CAPZA2, F-actin-capping protein subunit alpha-2, Gallus gallus

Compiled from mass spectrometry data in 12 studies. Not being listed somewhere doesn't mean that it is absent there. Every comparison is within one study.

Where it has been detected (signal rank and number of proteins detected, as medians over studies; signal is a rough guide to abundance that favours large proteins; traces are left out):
  chondrogenic micromass culture — rank 310 of 5900 (1 study)
  breast muscle — rank 130 of 840 (2 studies, 91 to 170)
  brain — rank 380 of 6300 (1 study)
  DF-1 cells — rank 330 of 2800 (1 study)
  DF-1 cells (Gallus gallus with Infectious bursal disease virus) — rank 410 of 2900 (1 study)
  midbrain — rank 640 of 5800 (1 study)
  skeletal muscle — rank 280 of 1000 (1 study)
  bursa of Fabricius (Gallus gallus with Reticuloendotheliosis virus) — rank 690 of 5600 (1 study)
  liver — rank 630 of 3300 (2 studies, 360 to 890)
  DT40 cells — rank 800 of 5100 (2 studies, 760 to 840)
  upper beak epithelium — rank 550 of 1500 (1 study)
  egg tooth — rank 590 of 1400 (1 study)

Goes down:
  chondrogenic micromass cultures from chicken embryonic limb bud chondroprogenitor cells | day 15 vs day 1 of chondrogenic culture | 2.7× (n=3)

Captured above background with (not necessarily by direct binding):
  pull-downs of centriolar satellites from sucrose gradient fractions of chicken CEP152 knockout DT40 cells expressing PCM1-GFP | anti-GFP pull-down of PCM1-GFP vs IgG control pull-down, in CEP152 knockout cells | quantified only in anti-GFP PCM1 (n=3)